## PF3D7_0933200 Calcyclin-binding protein, putative, Plasmodium falciparum

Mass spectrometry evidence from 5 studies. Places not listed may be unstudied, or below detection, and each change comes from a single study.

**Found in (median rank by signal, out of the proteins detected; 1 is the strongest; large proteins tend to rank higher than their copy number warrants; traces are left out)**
- stage V gametocytes: rank 390 of 2300 (1 study)
- asexual blood stage (Plasmodium falciparum with Homo sapiens): rank 1200 of 5900 (1 study)
- cultured cells: rank 1300 of 3800 (2 studies, 690 to 1900)
- gametocytes: rank 2100 of 4300 (1 study)
- cultured cells (Plasmodium falciparum with Homo sapiens): rank 1600 of 2500 (1 study)